uba7 – E1 ubiquitin-activating enzyme, Danio rerio

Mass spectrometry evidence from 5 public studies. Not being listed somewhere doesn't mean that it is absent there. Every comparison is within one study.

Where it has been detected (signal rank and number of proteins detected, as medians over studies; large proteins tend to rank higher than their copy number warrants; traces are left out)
* sperm	#380 of 4700 (1 study)
* liver	#960 of 5200 (1 study)
* gastrointestinal tract	#920 of 1700 (1 study)
* PAC2 cells	#1800 of 6400 (1 study)
* atrium	#1800 of 5300 (1 study)
* ventricle	#2000 of 5000 (1 study)

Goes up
* day 14 (stationary phase) vs day 8 (exponential phase) — zebrafish PAC2 embryonic cell line cultured cells — 1.9× (n=4)
* day 18 (early stationary phase) vs day 7 (mid-exponential phase) — zebrafish PAC2 embryonic cell line cultured cells — 1.8× (n=3)